# Arabidopsis thaliana ATPase complex subunit (At1g08220)

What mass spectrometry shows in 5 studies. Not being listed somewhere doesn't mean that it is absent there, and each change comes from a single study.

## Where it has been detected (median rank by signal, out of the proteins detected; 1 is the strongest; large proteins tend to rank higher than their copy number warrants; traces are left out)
root | no. 2000 of 7100 (2 studies, 1400 to 2600)
whole plant | no. 6100 of 10000 (1 study)

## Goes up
imbibed (48 h) vs after-ripened seeds, monosomal fraction, in seeds of Arabidopsis thaliana accession Col-0: 4.1x (n=3)
imbibed (48 h) vs after-ripened seeds, monosomal fraction, in seeds of Arabidopsis thaliana accession Cvi-0: 4.1x (n=3)

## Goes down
nitrogen starvation vs control with nitrogen, in atg8 nine-gene mutant, in Arabidopsis thaliana plants: 1.8x (n=4)